# Cep170, Centrosomal protein of 170 kDa, Mus musculus [Q6A065] (entries 1 to 228 of 456)

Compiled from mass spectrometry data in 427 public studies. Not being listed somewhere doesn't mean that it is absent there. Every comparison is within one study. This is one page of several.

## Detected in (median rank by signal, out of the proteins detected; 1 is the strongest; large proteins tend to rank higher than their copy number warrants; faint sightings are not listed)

- cortical neurons (Mus musculus with West Nile virus) | #140 of 4800 (1 study)
- ML-1 cells | #230 of 7000 (1 study)
- embryo head | #380 of 7400 (1 study)
- LLC cells | #340 of 5500 (1 study)
- T-cell blasts | #380 of 4100 (1 study)
- MH22a cells | #500 of 6300 (1 study)
- thalamus | #620 of 8800 (1 study)
- cultured hippocampal neurons | #440 of 4400 (1 study)
- cortical neurons | #520 of 4900 (9 studies, middle half 370 to 1000)
- spinal cord neural stem cells | #560 of 5400 (1 study)
- skin fibroblasts | #620 of 5400 (1 study)
- fibroblasts | #780 of 7900 (1 study)
- neocortex | #660 of 5100 (1 study)
- lung fibroblasts | #890 of 7100 (1 study)
- embryonic cerebral cortex | #840 of 6200 (2 studies, 780 to 900)
- B16 cells | #830 of 5600 (1 study)
- muscle stem cells | #920 of 6900 (1 study)
- B16-F10 cells | #970 of 7400 (1 study)
- E0771 cells | #880 of 6000 (1 study)
- inhibitory forebrain neurons | #730 of 3800 (1 study)
- ventral tegmental area | #740 of 3200 (1 study)
- cortical projection neurons | #500 of 1400 (1 study)
- GT1-7 cells | #800 of 3700 (1 study)
- lung adenocarcinoma cells | #1000 of 5500 (1 study)
- Th17 cells | #1100 of 6000 (1 study)
- prefrontal cortex | #1100 of 5600 (4 studies, 820 to 1600)
- dorsal root ganglion | #1300 of 7900 (3 studies, 1200 to 1500)
- subcutaneous adipose tissue | #1400 of 8700 (1 study)
- NSC-34 cells | #1200 of 6300 (1 study)
- liver sinusoidal endothelial cells | #1300 of 6500 (1 study)
- MutuDC cells | #1300 of 6400 (1 study)
- mixed forebrain culture | #940 of 3300 (1 study)
- hippocampal neurons | #1400 of 7300 (2 studies)
- cortico-hippocampal neurons | #1000 of 3800 (1 study)
- spermatocytes | #1400 of 7000 (1 study)
- lymph node T cells | #1400 of 7000 (1 study)
- hypothalamus | #1300 of 6000 (7 studies, 770 to 2100)
- cerebral cortex | #1200 of 4800 (14 studies, middle half 890 to 1600)
- brain | #1200 of 5100 (41 studies, middle half 710 to 1700)
- primary neurons | #1700 of 9200 (1 study)
- neuroblastoma tumor | #1600 of 8200 (2 studies, 1100 to 2200)
- pancreatic cancer cells | #1500 of 7100 (1 study)
- NIH-3T3 cells | #1300 of 4900 (7 studies, 800 to 2100)
- Th2 cells | #1600 of 7200 (2 studies, 1100 to 2100)
- astrocytes | #1600 of 6800 (2 studies, 540 to 2600)
- Hepa 1-6 cells | #1700 of 7800 (1 study)
- TtT/GF cells | #890 of 2000 (1 study)
- N9 microglia | #1600 of 6300 (1 study)
- Neuro-2a cells | #1700 of 6900 (3 studies, 900 to 2000)
- CGR8 cells | #1600 of 6000 (1 study)
- mast cells | #1700 of 6600 (1 study)
- midbrain | #1500 of 5100 (1 study)
- neural stem cells | #1700 of 6500 (2 studies, 1200 to 2200)
- striatum | #1600 of 5700 (7 studies, 610 to 2400)
- cortical cultures | #1100 of 2700 (2 studies, 440 to 1800)
- tenocytes | #1700 of 6200 (1 study)
- CLU177 cells | #1400 of 4100 (1 study)
- blood myeloid cells | #1800 of 6000 (1 study)
- pericytes | #1600 of 5000 (1 study)
- microglia | #1800 of 6100 (8 studies, middle half 1500 to 2100)
- cortical astrocytes | #1800 of 6500 (1 study)
- podocytes | #2000 of 7400 (1 study)
- sciatic nerve | #1900 of 6400 (5 studies, 1300 to 2900)
- cortical GFP-negative cells | #1500 of 3900 (2 studies, 1100 to 1900)
- forebrain | #2100 of 7600 (1 study)
- C2C12 cells | #1900 of 6100 (2 studies, 1800 to 2000)
- cerebellum | #1600 of 4500 (10 studies, middle half 1100 to 1700)
- nucleus accumbens | #1800 of 5400 (1 study)
- embryonic fibroblasts | #1900 of 6400 (19 studies, middle half 1400 to 2400)
- IMG microglial cells | #2200 of 7700 (2 studies, 1200 to 3200)
- reticulocytes | #1200 of 2500 (1 study)
- visceral adipose tissue | #2000 of 6300 (2 studies, 1300 to 2600)
- frontal cortex | #1800 of 5400 (2 studies, 1800 to 1900)
- bone marrow-derived macrophages | #2000 of 6200 (8 studies, middle half 1400 to 2600)
- hippocampus | #1800 of 4900 (30 studies, middle half 1200 to 2000)
- AML12 cells | #1600 of 4100 (3 studies, 1600 to 3200)
- B cells | #2100 of 6800 (2 studies, 1300 to 3000)
- muscle | #1600 of 3500 (1 study)
- olfactory bulb | #1600 of 3600 (3 studies, 930 to 1700)
- anterior presomitic mesoderm | #2300 of 7500 (1 study)
- cortical cultures (Mus musculus with Human alphaherpesvirus 1) | #1800 of 4100 (1 study)
- epididymal white adipose tissue | #2000 of 5500 (2 studies, 1800 to 2300)
- corpus callosum | #2000 of 5100 (2 studies, 1600 to 2300)
- nucleus pulposus | #1800 of 4300 (1 study)
- somites | #2400 of 7500 (1 study)
- MIN6 cells | #2100 of 5600 (2 studies, 2000 to 2200)
- brainstem | #2000 of 5000 (2 studies, 1500 to 2500)
- dorsal root ganglion macrophages | #1200 of 1900 (1 study)
- spinal cord | #1700 of 3400 (4 studies, 1600 to 2100)
- spleen B cells | #2300 of 5900 (2 studies, 2000 to 2600)
- retina | #2200 of 5400 (6 studies, 900 to 4100)
- primary myoblasts | #2100 of 5000 (2 studies, 1700 to 2600)
- spinal cord stem cell cultures | #2100 of 4900 (1 study)
- pancreatic islets | #2500 of 7200 (4 studies, 2000 to 3700)
- cardiac endothelial cells | #1400 of 2100 (1 study)
- neural progenitor cells | #2100 of 4600 (2 studies, 590 to 3500)
- iKras PDAC cells | #2200 of 5100 (1 study)
- kidney | #2500 of 6700 (5 studies, 1500 to 4800)
- NCU10K cells | #1800 of 3600 (1 study)
- quadriceps muscle | #1700 of 3100 (1 study)
- Pfa1 embryonic fibroblasts | #1600 of 2800 (1 study)
- cancer-associated fibroblasts | #2300 of 5500 (1 study)
- RAW264.7 cells | #2100 of 4900 (5 studies, 400 to 2600)
- posterior presomitic mesoderm | #2600 of 7400 (1 study)
- diaphragm | #2400 of 6100 (1 study)
- glomeruli | #3100 of 9700 (1 study)
- Purkinje cells | #1600 of 2600 (1 study)
- leukemia stem cells | #2500 of 6100 (2 studies, 550 to 4400)
- hepatoma cells | #3000 of 8600 (1 study)
- T cells | #2600 of 6800 (2 studies, 2300 to 3000)
- Pfa1 cells | #2100 of 4100 (1 study)
- mIMCD-3 cells | #2200 of 4700 (1 study)
- blood progenitor cells | #3000 of 8300 (1 study)
- hippocampal CA pyramidal cell layer | #2000 of 3800 (1 study)
- Ba/F3 cells | #2400 of 5300 (2 studies)
- induced regulatory T cells | #2000 of 3800 (1 study)
- C2C12 myotubes | #2400 of 5400 (2 studies, 2000 to 2900)
- immortalized bone marrow-derived macrophages | #2200 of 4400 (5 studies, 1700 to 4100)
- muscle satellite cells | #1700 of 2700 (1 study)
- brown adipose tissue | #2700 of 6100 (3 studies, 1700 to 3200)
- ovary | #2900 of 6900 (2 studies, 1600 to 4100)
- spinal cord macrophages | #3200 of 8400 (1 study)
- bone marrow inflammatory monocytes | #2800 of 6700 (1 study)
- testis | #2800 of 6600 (6 studies, 1400 to 4400)
- Hoxb8-derived macrophages | #2500 of 5100 (2 studies, 2000 to 3000)
- cardiomyocytes | #2100 of 3500 (2 studies, 130 to 4000)
- cardiac outflow tract | #2800 of 6200 (1 study)
- spermatogonia | #2700 of 5900 (2 studies, 2400 to 3000)
- bone marrow pro/pre-B cells | #2300 of 4200 (1 study)
- skeletal muscle | #2900 of 6500 (3 studies, 2500 to 5700)
- peritoneal exudate cells | #2500 of 4700 (1 study)
- neural retina | #2900 of 6200 (2 studies)
- cytotoxic T cells | #3000 of 6800 (3 studies, 2600 to 3300)
- liver | #2800 of 6000 (11 studies, middle half 2000 to 3500)
- round spermatids | #2900 of 6100 (2 studies, 2100 to 3600)
- head | #2800 of 5800 (1 study)
- activated B cells | #3300 of 7800 (2 studies)
- BMA3.1A7 cells | #2800 of 5500 (1 study)
- AML cells | #2900 of 5600 (1 study)
- cortex | #2800 of 5400 (2 studies, 2000 to 3600)
- activated splenocytes | #2700 of 5000 (1 study)
- BV-2 cells | #3300 of 7100 (2 studies, 1500 to 5000)
- lung | #3100 of 6300 (14 studies, middle half 2300 to 3500)
- gonadal adipose tissue | #3200 of 6400 (1 study)
- kidney glomerulus | #3700 of 8800 (1 study)
- dentate gyrus | #2700 of 4700 (1 study)
- lung tumor | #2800 of 5000 (2 studies, 2400 to 3200)
- spleen | #3500 of 7500 (9 studies, middle half 1900 to 3700)
- dentate gyrus granule cell layer | #2500 of 3700 (1 study)
- bone marrow neutrophils | #2600 of 4100 (2 studies)
- bEnd.3 cells | #3000 of 5300 (2 studies, 2500 to 3500)
- MEF cells | #3000 of 5100 (1 study)
- macrophages | #3100 of 5500 (2 studies, 3000 to 3200)
- glomerulus | #3400 of 6300 (3 studies, 850 to 3900)
- CD8+ T cells | #3500 of 6800 (9 studies, middle half 2200 to 4400)
- cultured microglia | #3600 of 7000 (1 study)
- glomerular endothelial cells | #2700 of 4000 (1 study)
- natural killer cells | #3000 of 4600 (1 study)
- forebrain excitatory neurons | #3000 of 4700 (1 study)
- liver endothelial cells | #2800 of 4100 (1 study)
- thymus | #4000 of 7900 (2 studies)
- embryonic stem cells | #3600 of 6400 (8 studies, middle half 3000 to 4800)
- peritoneal macrophages | #3700 of 6800 (1 study)
- activated CD4+ T cells | #3100 of 4800 (1 study)
- immortalized macrophages | #3200 of 4900 (1 study)
- lung neutrophils | #2900 of 4200 (1 study)
- bone marrow monocytes | #3000 of 4200 (1 study)
- heart | #3500 of 5900 (6 studies, 2200 to 4100)
- small cell lung cancer cells | #3500 of 5700 (1 study)
- marginal zone B cells | #3200 of 4900 (1 study)
- brain endothelial cells | #3400 of 5500 (1 study)
- splenic marginal zone B cells | #3200 of 4900 (1 study)
- colon | #4000 of 7500 (3 studies, 1600 to 6400)
- right atrium | #3500 of 5500 (1 study)
- J774A.1 cells | #3600 of 5900 (1 study)
- Hoxb8 progenitor cells | #3300 of 4800 (1 study)
- gonadal white adipocytes | #4200 of 7600 (1 study)
- embryo | #3600 of 5700 (1 study)
- γδT17 cells | #3800 of 6100 (1 study)
- CD4+ T cells | #4200 of 7400 (2 studies, 3800 to 4600)
- femur | #3900 of 6200 (1 study)
- subcutaneous white adipose tissue | #4200 of 7100 (2 studies, 3100 to 5300)
- splenic red pulp macrophages | #4100 of 6400 (1 study)
- left atrium | #3800 of 5500 (1 study)
- stomach | #4500 of 7700 (2 studies, 4100 to 4900)
- adipose tissue | #4200 of 6500 (1 study)
- mini-oocytes | #4100 of 6000 (1 study)
- pelvis | #4200 of 6100 (1 study)
- thoracic aorta | #4800 of 7900 (1 study)
- bone marrow | #4700 of 7600 (2 studies, 4000 to 5400)
- forearm bone | #4300 of 6400 (1 study)
- large intestine | #4700 of 7300 (1 study)
- pancreas | #5200 of 7900 (1 study)

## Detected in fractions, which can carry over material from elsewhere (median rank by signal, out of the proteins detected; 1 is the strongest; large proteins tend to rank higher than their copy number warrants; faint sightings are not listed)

- T-cell blasts, T-cell immunological synaptosomes | #270 of 3300 (1 study)
- cerebral cortex, synaptoneurosomes | #440 of 8600 (1 study)
- T-cell blasts, exosomes | #380 of 3100 (1 study)
- neocortex, 80S ribosomes | #330 of 2200 (1 study)
- brain and spinal cord, myelin | #470 of 4400 (1 study)
- embryonic stem cells, mitotic chromosomes | #430 of 3100 (1 study)
- primary myoblasts, cytoplasm | #490 of 3800 (1 study)
- C2C12 cells, nucleus | #710 of 5800 (1 study)
- embryonic fibroblasts, chromatin gradient fraction 4 | #410 of 1900 (1 study)
- RAW264.7 cells, phagosomes | #510 of 2800 (1 study)
- inferior colliculus, synaptosome-enriched P2 fraction | #710 of 4700 (1 study)
- spinal cord, insoluble fraction | #700 of 3800 (1 study)
- neocortex, polysomes | #510 of 2000 (1 study)
- frontal cortex, synaptosomes | #730 of 3100 (1 study)
- iKras PDAC cells, RNA-bound proteins (OOPS interface) | #630 of 2200 (1 study)
- bone marrow-derived dendritic cells, phagosomes | #660 of 2300 (1 study)
- hippocampus, FACS-sorted mossy fiber synaptosomes | #700 of 2400 (1 study)
- brain, membranes | #950 of 4300 (2 studies, 800 to 1100)
- cerebral cortex, synaptosomes | #1500 of 6400 (2 studies, 540 to 2400)
- embryonic stem cells, chromatin | #1400 of 5700 (2 studies, 920 to 2000)
- C2C12 cells, cytoplasm | #1800 of 6900 (1 study)
- bone marrow, cytoplasm | #1900 of 7300 (1 study)
- hippocampus, cytosol | #1900 of 7800 (1 study)
- cerebral cortex, cytosol | #2100 of 8200 (1 study)
- striatum, synaptosomes | #2300 of 7800 (1 study)

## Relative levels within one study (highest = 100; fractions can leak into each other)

- brain 100, kidney 27, liver 25
- microglia 100, cultured microglia 52, BV-2 cells 19
- brain 100, liver 31, kidney 28
- brain 100, subcutaneous white adipose tissue 31, gonadal adipose tissue 30, lung 29, down to stomach 15
- dorsal spinal cord 100, sciatic nerve 43, dorsal root ganglion 32, paw skin 12

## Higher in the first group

- secreted proteins in concentrated culture supernatant of mouse 9091 pancreatic cancer cells | trametinib plus nintedanib (3 days) vs untreated | 2× (n=3)
- secreted proteins in concentrated culture supernatant of mouse 9091 pancreatic cancer cells | trametinib plus nintedanib (7 days) vs untreated | 2.1× (n=3)
- CD8+ T cells from wild-type mice | CD3/CD28 stimulation for 48 h vs not stimulated, Foxk1 knockout | 1.5× (n=4)
- mouse embryonic stem cell-derived gastruloids | 96 h vs 0 h | 2× (n=3)
- mouse embryonic stem cell-derived gastruloids | 120 h vs 0 h | 1.8× (n=3)